# rpsR Small ribosomal subunit protein bS18 in Bacillus subtilis

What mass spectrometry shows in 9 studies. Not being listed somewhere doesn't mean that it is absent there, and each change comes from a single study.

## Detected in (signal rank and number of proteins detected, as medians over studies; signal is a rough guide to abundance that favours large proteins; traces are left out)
* cultured cells | #270 of 1700 (6 studies, 52 to 1500)
* pellicle biofilm | #390 of 2500 (1 study)
* spores | #970 of 1800 (1 study)

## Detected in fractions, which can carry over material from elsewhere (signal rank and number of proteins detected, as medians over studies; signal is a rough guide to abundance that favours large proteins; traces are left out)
* cultured cells, soluble fraction | #50 of 1700 (1 study)
* cultured cells, cytosol | #230 of 1100 (1 study)

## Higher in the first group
* 1 mM diamide for 1 h vs untreated control, in cytosolic proteins of Bacillus subtilis 168 trp+ grown in Belitsky minimal medium: 2.3× (n=3)
* 3% ethanol (60 min) vs untreated, in rsbRA/rsbS stop-codon strain, in Bacillus subtilis PY79 cells with stop codons in rsbRA and rsbS and deletion of other stressosome components: 2.1× (n=3)

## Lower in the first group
* 3% ethanol (60 min) vs untreated, in Bacillus subtilis PY79 wild-type cells: 1.7× (n=3)
* transition phase vs late exponential phase, wild type, in Bacillus subtilis 168 cells grown in LB: 2× (n=4)